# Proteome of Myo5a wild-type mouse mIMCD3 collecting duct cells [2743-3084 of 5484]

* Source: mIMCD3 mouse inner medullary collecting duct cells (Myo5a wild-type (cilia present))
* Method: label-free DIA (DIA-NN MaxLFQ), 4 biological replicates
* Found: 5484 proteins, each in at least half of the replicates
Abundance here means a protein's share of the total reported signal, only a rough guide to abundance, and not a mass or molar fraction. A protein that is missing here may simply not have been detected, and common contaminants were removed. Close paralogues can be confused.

* Atrx – Transcriptional regulator ATRX — 38 ppm
* Naa40 – N-alpha-acetyltransferase 40 — 38 ppm
* Slc25a12 – Electrogenic aspartate/glutamate antiporter SLC25A12, mitochondrial — 38 ppm
* Lsr – Lipolysis-stimulated lipoprotein receptor — 38 ppm
* Paip1 – Polyadenylate-binding protein-interacting protein 1 — 38 ppm
* Agap3 – Arf-GAP with GTPase, ANK repeat and PH domain-containing protein 3 — 38 ppm
* Yme1l1 – ATP-dependent zinc metalloprotease YME1L1 — 38 ppm
* Max – Protein max — 38 ppm
* Keap1 – Kelch-like ECH-associated protein 1 — 38 ppm
* Ptgr3 – Prostaglandin reductase-3 — 38 ppm
* Pi4k2a – Phosphatidylinositol 4-kinase type 2-alpha — 38 ppm
* Arfgap1 – ADP-ribosylation factor GTPase-activating protein 1 — 38 ppm
* Orc4 – Origin recognition complex subunit 4 — 38 ppm
* Utp15 – U3 small nucleolar RNA-associated protein 15 homolog — 38 ppm
* Nubp1 – Cytosolic Fe-S cluster assembly factor NUBP1 — 38 ppm
* Srgap2 – SLIT-ROBO Rho GTPase-activating protein 2 — 38 ppm
* Appl1 – DCC-interacting protein 13-alpha — 38 ppm
* Tbl1xr1 – F-box-like/WD repeat-containing protein TBL1XR1 — 37 ppm
* Rars2 – Probable arginine--tRNA ligase, mitochondrial — 37 ppm
* Wasl – Actin nucleation-promoting factor WASL — 37 ppm
* Rpl22l1 – Ribosomal protein eL22-like 1 — 37 ppm
* Fads2 – Acyl-CoA 6-desaturase — 37 ppm
* Hgh1 – Protein HGH1 homolog — 37 ppm
* Stx17 – Syntaxin-17 — 37 ppm
* Eps15 – Epidermal growth factor receptor substrate 15 — 37 ppm
* Bicd2 – Protein bicaudal D homolog 2 — 37 ppm
* Glipr2 – Golgi-associated plant pathogenesis-related protein 1 — 37 ppm
* Adi1 – Acireductone dioxygenase — 37 ppm
* Map2k4 – Dual specificity mitogen-activated protein kinase kinase 4 — 37 ppm
* Ankrd44 – Serine/threonine-protein phosphatase 6 regulatory ankyrin repeat subunit B — 37 ppm
* Knstrn – Small kinetochore-associated protein — 37 ppm
* Sar1b – Small COPII coat GTPase SAR1B — 37 ppm
* Tstd3 – Thiosulfate sulfurtransferase/rhodanese-like domain-containing protein 3 — 37 ppm
* Pofut1 – GDP-fucose protein O-fucosyltransferase 1 — 37 ppm
* Rpp30 – Ribonuclease P protein subunit p30 — 37 ppm
* Rbm7 – RNA-binding protein 7 — 37 ppm
* Wdr89 – WD repeat-containing protein 89 — 37 ppm
* Casp7 – Caspase-7 — 37 ppm
* Fkbp8 – Peptidyl-prolyl cis-trans isomerase FKBP8 — 37 ppm
* Rragc – Ras-related GTP-binding protein C — 37 ppm
* Nab1 – NGFI-A-binding protein 1 — 37 ppm
* Gnaq – Guanine nucleotide-binding protein G(q) subunit alpha — 37 ppm
* Pxn – Paxillin — 37 ppm
* Glyr1 – Cytokine-like nuclear factor N-PAC — 37 ppm
* Mdc1 – Mediator of DNA damage checkpoint protein 1 — 37 ppm
* Ivns1abp – Influenza virus NS1A-binding protein homolog — 37 ppm
* Mrps15 – Small ribosomal subunit protein uS15m — 37 ppm
* Prpsap1 – Phosphoribosyl pyrophosphate synthase-associated protein 1 — 37 ppm
* Dhx36 – ATP-dependent DNA/RNA helicase DHX36 — 37 ppm
* Tax1bp1 – Tax1-binding protein 1 homolog — 37 ppm
* Brd1 – Bromodomain-containing protein 1 — 37 ppm
* Elac2 – Zinc phosphodiesterase ELAC protein 2 — 37 ppm
* Eif3g – Eukaryotic translation initiation factor 3 subunit G — 37 ppm
* Trir – Telomerase RNA component interacting RNase — 37 ppm
* Abcf1 – ATP-binding cassette sub-family F member 1 — 37 ppm
* Osbpl11 – Oxysterol-binding protein-related protein 11 — 37 ppm
* Anapc7 – Anaphase-promoting complex subunit 7 — 37 ppm
* Fam98a – Protein FAM98A — 37 ppm
* LRWD1 – Leucine-rich repeat and WD repeat-containing protein 1 — 37 ppm
* Elp3 – Elongator complex protein 3 — 37 ppm
* Erbin – Erbin — 37 ppm
* Flii – Protein flightless-1 homolog — 37 ppm
* Diaph1 – Protein diaphanous homolog 1 — 37 ppm
* Impa2 – Inositol monophosphatase 2 — 37 ppm
* Usf1 – Upstream stimulatory factor 1 — 37 ppm
* Pla2g15 – Lysosomal phospholipase A and acyltransferase — 36 ppm
* Ltbp3 – Latent-transforming growth factor beta-binding protein 3 — 36 ppm
* Sms – Spermine synthase — 36 ppm
* Frmd8 – FERM domain-containing protein 8 — 36 ppm
* Tor1aip2 – Torsin-1A-interacting protein 2 — 36 ppm
* Naa35 – N-alpha-acetyltransferase 35, NatC auxiliary subunit — 36 ppm
* Ints12 – Integrator complex subunit 12 — 36 ppm
* Prim1 – DNA primase small subunit — 36 ppm
* Pakap – PALM2-AKAP2 fusion protein — 36 ppm
* Pon2 – Serum paraoxonase/arylesterase 2 — 36 ppm
* Eefsec – Selenocysteine-specific elongation factor — 36 ppm
* Psmg3 – Proteasome assembly chaperone 3 — 36 ppm
* Cwc22 – Pre-mRNA-splicing factor CWC22 homolog — 36 ppm
* Lman2l – VIP36-like protein — 36 ppm
* Cand2 – Cullin-associated NEDD8-dissociated protein 2 — 36 ppm
* Wdr11 – WD repeat-containing protein 11 — 36 ppm
* Fbxo6 – F-box only protein 6 — 36 ppm
* Maea – E3 ubiquitin-protein transferase MAEA — 36 ppm
* Ptpn1 – Tyrosine-protein phosphatase non-receptor type 1 — 36 ppm
* Nup35 – Nucleoporin NUP35 — 36 ppm
* Pdcd2 – Programmed cell death protein 2 — 36 ppm
* Kif2a – Kinesin-like protein KIF2A — 36 ppm
* Fut11 – GDP-fucose protein O-fucosyltransferase 4 — 36 ppm
* Clk2 – Dual specificity protein kinase CLK2 — 36 ppm
* Tial1 – Nucleolysin TIAR — 36 ppm
* Mcmbp – Mini-chromosome maintenance complex-binding protein — 36 ppm
* Bicc1 – Protein bicaudal C homolog 1 — 36 ppm
* Ptges2 – Prostaglandin E synthase 2 — 36 ppm
* Pard3 – Partitioning defective 3 homolog — 36 ppm
* Hk2 – Hexokinase-2 — 36 ppm
* Nedd4l – E3 ubiquitin-protein ligase NEDD4-like — 36 ppm
* Fyttd1 – UAP56-interacting factor — 36 ppm
* Mrpl27 – Large ribosomal subunit protein bL27m — 36 ppm
* Vps13a – Intermembrane lipid transfer protein VPS13A — 36 ppm
* Tyw1 – S-adenosyl-L-methionine-dependent tRNA 4-demethylwyosine synthase TYW1 — 36 ppm
* Lrrfip1 – Leucine-rich repeat flightless-interacting protein 1 — 36 ppm
* Wdr75 – WD repeat-containing protein 75 — 36 ppm
* Stt3a – Dolichyl-diphosphooligosaccharide--protein glycosyltransferase subunit STT3A — 36 ppm
* Setd3 – Actin-histidine N-methyltransferase — 36 ppm
* Dsc2 – Desmocollin-2 — 36 ppm
* Ddx24 – ATP-dependent RNA helicase DDX24 — 36 ppm
* Tdrkh – Tudor and KH domain-containing protein — 36 ppm
* Usp8 – Ubiquitin carboxyl-terminal hydrolase 8 — 36 ppm
* Cdc20 – Cell division cycle protein 20 homolog — 36 ppm
* Pex1 – Peroxisomal ATPase PEX1 — 36 ppm
* Dohh – Deoxyhypusine hydroxylase — 36 ppm
* Epn2 – Epsin-2 — 36 ppm
* Herc2 – E3 ubiquitin-protein ligase HERC2 — 36 ppm
* Vps51 – Vacuolar protein sorting-associated protein 51 homolog — 36 ppm
* Celsr2 – Cadherin EGF LAG seven-pass G-type receptor 2 — 36 ppm
* Med22 – Mediator of RNA polymerase II transcription subunit 22 — 36 ppm
* Ppp1r8 – Nuclear inhibitor of protein phosphatase 1 — 36 ppm
* Rtn3 – Reticulon-3 — 36 ppm
* Nudt3 – Diphosphoinositol polyphosphate phosphohydrolase 1 — 36 ppm
* Hp1bp3 – Heterochromatin protein 1-binding protein 3 — 36 ppm
* Ascc2 – Activating signal cointegrator 1 complex subunit 2 — 36 ppm
* Mtpn – Myotrophin — 36 ppm
* Vps37b – Vacuolar protein sorting-associated protein 37B — 36 ppm
* Ndufb4 – NADH dehydrogenase [ubiquinone] 1 beta subcomplex subunit 4 — 36 ppm
* Phf6 – PHD finger protein 6 — 36 ppm
* Tbc1d10b – TBC1 domain family member 10B — 35 ppm
* Fto – Alpha-ketoglutarate-dependent dioxygenase FTO — 35 ppm
* Vangl2 – Vang-like protein 2 — 35 ppm
* Nbn – Nibrin — 35 ppm
* Slain2 – SLAIN motif-containing protein 2 — 35 ppm
* Ubl7 – Ubiquitin-like protein 7 — 35 ppm
* Luzp1 – Leucine zipper protein 1 — 35 ppm
* Meaf6 – Chromatin modification-related protein MEAF6 — 35 ppm
* Msto1 – Protein misato homolog 1 — 35 ppm
* Nle1 – Notchless protein homolog 1 — 35 ppm
* Pum3 – Pumilio homolog 3 — 35 ppm
* Ptk2 – Focal adhesion kinase 1 — 35 ppm
* Tamm41 – Phosphatidate cytidylyltransferase, mitochondrial — 35 ppm
* Brca1 – Breast cancer type 1 susceptibility protein homolog — 35 ppm
* Wdr55 – WD repeat-containing protein 55 — 35 ppm
* Emc10 – ER membrane protein complex subunit 10 — 35 ppm
* Alkbh5 – RNA demethylase ALKBH5 — 35 ppm
* Nol11 – Nucleolar protein 11 — 35 ppm
* Sec24a – Protein transport protein Sec24A — 35 ppm
* Acox3 – Peroxisomal acyl-coenzyme A oxidase 3 — 35 ppm
* Chmp4c – Charged multivesicular body protein 4c — 35 ppm
* Ppfibp1 – Liprin-beta-1 — 35 ppm
* Plekhg3 – Pleckstrin homology domain-containing family G member 3 — 35 ppm
* Ctdp1 – RNA polymerase II subunit A C-terminal domain phosphatase — 35 ppm
* Terf2ip – Telomeric repeat-binding factor 2-interacting protein 1 — 35 ppm
* Rbbp5 – Retinoblastoma-binding protein 5 — 35 ppm
* Ciao1 – Probable cytosolic iron-sulfur protein assembly protein CIAO1 — 35 ppm
* Pex16 – Peroxisomal membrane protein PEX16 — 35 ppm
* Septin10 – Septin-10 — 35 ppm
* Rin3 – Ras and Rab interactor 3 — 35 ppm
* Stam – Signal transducing adapter molecule 1 — 35 ppm
* Efr3a – Protein EFR3 homolog A — 35 ppm
* Tab1 – TGF-beta-activated kinase 1 and MAP3K7-binding protein 1 — 35 ppm
* Ncapg2 – Condensin-2 complex subunit G2 — 35 ppm
* Ss18 – Protein SSXT — 35 ppm
* Mki67 – Proliferation marker protein Ki-67 — 35 ppm
* Ascc3 – Activating signal cointegrator 1 complex subunit 3 — 35 ppm
* Fam193a – Protein FAM193A — 34 ppm
* Sap30 – Histone deacetylase complex subunit SAP30 — 34 ppm
* Gadd45gip1 – Large ribosomal subunit protein mL64 — 34 ppm
* Lipa – Lysosomal acid lipase/cholesteryl ester hydrolase — 34 ppm
* Aco1 – Cytoplasmic aconitate hydratase — 34 ppm
* Nme4 – Nucleoside diphosphate kinase, mitochondrial — 34 ppm
* Rab31 – Ras-related protein Rab-31 — 34 ppm
* Wiz – Protein Wiz — 34 ppm
* Ccdc127 – Coiled-coil domain-containing protein 127 — 34 ppm
* Slc44a2 – Choline transporter-like protein 2 — 34 ppm
* Hdhd2 – Haloacid dehalogenase-like hydrolase domain-containing protein 2 — 34 ppm
* Ipo11 – Importin-11 — 34 ppm
* Camk2g – Calcium/calmodulin-dependent protein kinase type II subunit gamma — 34 ppm
* Ptcd2 – Pentatricopeptide repeat-containing protein 2, mitochondrial — 34 ppm
* Bdh1 – D-beta-hydroxybutyrate dehydrogenase, mitochondrial — 34 ppm
* Akt2 – RAC-beta serine/threonine-protein kinase — 34 ppm
* Smarca4 – SWI/SNF-related matrix-associated actin-dependent regulator of chromatin subfamily A member 4 — 34 ppm
* Nsrp1 – Nuclear speckle splicing regulatory protein 1 — 34 ppm
* Cwf19l1 – CWF19-like protein 1 — 34 ppm
* Jmjd6 – Bifunctional arginine demethylase and lysyl-hydroxylase JMJD6 — 34 ppm
* Cbfb – Core-binding factor subunit beta — 34 ppm
* Stx3 – Syntaxin-3 — 34 ppm
* Mgat2 – Alpha-1,6-mannosyl-glycoprotein 2-beta-N-acetylglucosaminyltransferase — 34 ppm
* Fdx1 – Adrenodoxin, mitochondrial — 34 ppm
* Scarb2 – Lysosome membrane protein 2 — 34 ppm
* Plcd3 – 1-phosphatidylinositol 4,5-bisphosphate phosphodiesterase delta-3 — 34 ppm
* Snx7 – Sorting nexin-7 — 34 ppm
* Wdr90 – WD repeat-containing protein 90 — 34 ppm
* Sema3c – Semaphorin-3C — 34 ppm
* Exoc1 – Exocyst complex component 1 — 34 ppm
* Med13 – Mediator of RNA polymerase II transcription subunit 13 — 34 ppm
* Grn – Progranulin — 34 ppm
* Ntmt1 – N-terminal Xaa-Pro-Lys N-methyltransferase 1 — 34 ppm
* Papola – Poly(A) polymerase alpha — 34 ppm
* Cdk19 – Cyclin-dependent kinase 19 — 34 ppm
* Haus5 – HAUS augmin-like complex subunit 5 — 34 ppm
* Cenpp – Centromere protein P — 34 ppm
* Stam2 – Signal transducing adapter molecule 2 — 34 ppm
* Csnk1e – Casein kinase I isoform epsilon — 34 ppm
* Rex1bd – Required for excision 1-B domain-containing protein — 34 ppm
* Map6 – Microtubule-associated protein 6 — 34 ppm
* Slc25a10 – Mitochondrial dicarboxylate carrier — 33 ppm
* Gna13 – Guanine nucleotide-binding protein subunit alpha-13 — 33 ppm
* Khdc4 – KH homology domain-containing protein 4 — 33 ppm
* Tfe3 – Transcription factor E3 — 33 ppm
* Cdh2 – Cadherin-2 — 33 ppm
* Akt1s1 – Proline-rich AKT1 substrate 1 — 33 ppm
* Csnk1d – Casein kinase I isoform delta — 33 ppm
* Ppp5c – Serine/threonine-protein phosphatase 5 — 33 ppm
* Map4 – Microtubule-associated protein 4 — 33 ppm
* Mterf4 – Transcription termination factor 4, mitochondrial — 33 ppm
* Synpo – Synaptopodin — 33 ppm
* Tasor – Protein TASOR — 33 ppm
* Rcl1 – RNA 3'-terminal phosphate cyclase-like protein — 33 ppm
* Afg3l1 – Mitochondrial inner membrane m-AAA protease component AFG3L1 — 33 ppm
* Crat – Carnitine O-acetyltransferase — 33 ppm
* Ndufaf1 – Complex I intermediate-associated protein 30, mitochondrial — 33 ppm
* Med4 – Mediator of RNA polymerase II transcription subunit 4 — 33 ppm
* Gemin6 – Gem-associated protein 6 — 33 ppm
* Larp4b – La-related protein 4B — 33 ppm
* Chd5 – Chromodomain-helicase-DNA-binding protein 5 — 33 ppm
* Vps35l – VPS35 endosomal protein-sorting factor-like — 33 ppm
* Pcyox1l – Prenylcysteine oxidase 1-like — 33 ppm
* Mbnl2 – Muscleblind-like protein 2 — 33 ppm
* Apobec3 – DNA dC->dU-editing enzyme APOBEC-3 — 33 ppm
* Rb1cc1 – RB1-inducible coiled-coil protein 1 — 33 ppm
* Hook3 – Protein Hook homolog 3 — 33 ppm
* Ift22 – Intraflagellar transport protein 22 homolog — 33 ppm
* Cdc42ep1 – Cdc42 effector protein 1 — 33 ppm
* Trio – Triple functional domain protein — 33 ppm
* Chtf18 – Chromosome transmission fidelity protein 18 homolog — 33 ppm
* Rpl7l1 – Large ribosomal subunit protein uL30-like 1 — 33 ppm
* Esrp2 – Epithelial splicing regulatory protein 2 — 33 ppm
* Usp36 – Ubiquitin carboxyl-terminal hydrolase 36 — 33 ppm
* Vps52 – Vacuolar protein sorting-associated protein 52 homolog — 33 ppm
* Scaf1 – Splicing factor, arginine/serine-rich 19 — 33 ppm
* Mfn1 – Mitofusin-1 — 33 ppm
* Usp46 – Ubiquitin carboxyl-terminal hydrolase 46 — 33 ppm
* Psen1 – Presenilin-1 — 33 ppm
* Zwint – Outer kinetochore KNL1 complex subunit ZWINT — 33 ppm
* Trappc6b – Trafficking protein particle complex subunit 6B — 33 ppm
* Clasp2 – CLIP-associating protein 2 — 33 ppm
* Palm3 – Paralemmin-3 — 33 ppm
* Mrps31 – Small ribosomal subunit protein mS31 — 33 ppm
* Smad2 – Mothers against decapentaplegic homolog 2 — 33 ppm
* Uprt – Uracil phosphoribosyltransferase homolog — 33 ppm
* Nol8 – Nucleolar protein 8 — 33 ppm
* Fanci – Fanconi anemia group I protein homolog — 33 ppm
* Thoc2 – THO complex subunit 2 — 33 ppm
* Smad5 – Mothers against decapentaplegic homolog 5 — 33 ppm
* Cetn2 – Centrin-2 — 33 ppm
* Mapkapk2 – MAP kinase-activated protein kinase 2 — 33 ppm
* Sec61a1 – Protein transport protein Sec61 subunit alpha isoform 1 — 33 ppm
* Med15 – Mediator of RNA polymerase II transcription subunit 15 — 33 ppm
* Irf2 – Interferon regulatory factor 2 — 33 ppm
* Cep170b – Centrosomal protein of 170 kDa protein B — 33 ppm
* Pdcl – Phosducin-like protein — 33 ppm
* Psme3ip1 – PSME3-interacting protein — 32 ppm
* Slc44a1 – Choline transporter-like protein 1 — 32 ppm
* Ldlr – Low-density lipoprotein receptor — 32 ppm
* Vasp – Vasodilator-stimulated phosphoprotein — 32 ppm
* Wdr26 – WD repeat-containing protein 26 — 32 ppm
* Kif1c – Kinesin-like protein KIF1C — 32 ppm
* Scfd2 – Sec1 family domain-containing protein 2 — 32 ppm
* Hscb – Iron-sulfur cluster co-chaperone protein HscB — 32 ppm
* Borcs6 – BLOC-1-related complex subunit 6 — 32 ppm
* Gss – Glutathione synthetase — 32 ppm
* Kdm3b – Lysine-specific demethylase 3B — 32 ppm
* Leo1 – RNA polymerase-associated protein LEO1 — 32 ppm
* Afg2a – ATPase family gene 2 protein homolog A — 32 ppm
* Sephs1 – Selenide, water dikinase 1 — 32 ppm
* Kat7 – Histone acetyltransferase KAT7 — 32 ppm
* Otud6b – Deubiquitinase OTUD6B — 32 ppm
* Ncstn – Nicastrin — 32 ppm
* P4ha2 – Prolyl 4-hydroxylase subunit alpha-2 — 32 ppm
* Paox – Peroxisomal N(1)-acetyl-spermine/spermidine oxidase — 32 ppm
* Kin – DNA/RNA-binding protein KIN17 — 32 ppm
* Aida – Axin interactor, dorsalization-associated protein — 32 ppm
* Stx4 – Syntaxin-4 — 32 ppm
* Arl6ip1 – ADP-ribosylation factor-like protein 6-interacting protein 1 — 32 ppm
* Cbll1 – E3 ubiquitin-protein ligase Hakai — 32 ppm
* Lamtor1 – Ragulator complex protein LAMTOR1 — 32 ppm
* Rps6ka3 – Ribosomal protein S6 kinase alpha-3 — 32 ppm
* Ubr2 – E3 ubiquitin-protein ligase UBR2 — 32 ppm
* Pals1 – Protein PALS1 — 32 ppm
* Eif2d – Eukaryotic translation initiation factor 2D — 32 ppm
* Nop9 – Nucleolar protein 9 — 32 ppm
* Tcf20 – Transcription factor 20 — 32 ppm
* Tubb2a – Tubulin beta-2A chain — 32 ppm
* Elp4 – Elongator complex protein 4 — 32 ppm
* Ube2o – (E3-independent) E2 ubiquitin-conjugating enzyme UBE2O — 32 ppm
* Ecsit – Evolutionarily conserved signaling intermediate in Toll pathway, mitochondrial — 32 ppm
* Rdh13 – Retinol dehydrogenase 13 — 32 ppm
* Akap1 – A-kinase anchor protein 1, mitochondrial — 32 ppm
* COA4 – Cytochrome c oxidase assembly factor 4 homolog, mitochondrial — 32 ppm
* Utp14a – U3 small nucleolar RNA-associated protein 14 homolog A — 32 ppm
* Gid8 – Glucose-induced degradation protein 8 homolog — 32 ppm
* Ints9 – Integrator complex subunit 9 — 32 ppm
* Exoc3 – Exocyst complex component 3 — 32 ppm
* Kras – GTPase KRas — 32 ppm
* Dnajc9 – DnaJ homolog subfamily C member 9 — 32 ppm
* Zc3h13 – Zinc finger CCCH domain-containing protein 13 — 32 ppm
* Snapin – SNARE-associated protein Snapin — 32 ppm
* Ciao2b – Cytosolic iron-sulfur assembly component 2B — 32 ppm
* Mnat1 – CDK-activating kinase assembly factor MAT1 — 32 ppm
* Sfr1 – Swi5-dependent recombination DNA repair protein 1 homolog — 32 ppm
* Nid2 – Nidogen-2 — 32 ppm
* Mpdz – Multiple PDZ domain protein — 32 ppm
* Gins3 – DNA replication complex GINS protein PSF3 — 32 ppm
* Golga1 – Golgin subfamily A member 1 — 32 ppm
* Arl6ip4 – ADP-ribosylation factor-like protein 6-interacting protein 4 — 32 ppm
* Trappc1 – Trafficking protein particle complex subunit 1 — 32 ppm
* Kifbp – KIF-binding protein — 32 ppm
* Nelfe – Negative elongation factor E — 32 ppm
* Nsun5 – 28S rRNA (cytosine-C(5))-methyltransferase — 32 ppm
* Mars2 – Methionine--tRNA ligase, mitochondrial — 31 ppm
* Kiaa1671 – Uncharacterized protein KIAA1671 — 31 ppm
* Mrpl34 – Large ribosomal subunit protein bL34m — 31 ppm
* Arhgef40 – Rho guanine nucleotide exchange factor 40 — 31 ppm
* Sh3bp1 – SH3 domain-binding protein 1 — 31 ppm
* Wdr48 – WD repeat-containing protein 48 — 31 ppm
* Cox15 – Heme A synthase COX15 — 31 ppm
* Cc2d1b – Coiled-coil and C2 domain-containing protein 1B — 31 ppm
* Fam32a – Protein FAM32A — 31 ppm
* Vangl1 – Vang-like protein 1 — 31 ppm
* Ndufa13 – NADH dehydrogenase [ubiquinone] 1 alpha subcomplex subunit 13 — 31 ppm
* Wls – Protein wntless homolog — 31 ppm
* Ecm1 – Extracellular matrix protein 1 — 31 ppm
* Cebpz – CCAAT/enhancer-binding protein zeta — 31 ppm
* Ccnt1 – Cyclin-T1 — 31 ppm
* Nrk – Nik-related protein kinase — 31 ppm
* Vps53 – Vacuolar protein sorting-associated protein 53 homolog — 31 ppm
* Vps18 – Vacuolar protein sorting-associated protein 18 homolog — 31 ppm
* Dusp3 – Dual specificity protein phosphatase 3 — 31 ppm
* Ap3s2 – AP-3 complex subunit sigma-2 — 31 ppm
* Plxna1 – Plexin-A1 — 31 ppm
* Vwa8 – von Willebrand factor A domain-containing protein 8 — 31 ppm
* Isoc1 – Isochorismatase domain-containing protein 1 — 31 ppm
* Aplf – Aprataxin and PNK-like factor — 31 ppm
* Cd2bp2 – CD2 antigen cytoplasmic tail-binding protein 2 — 31 ppm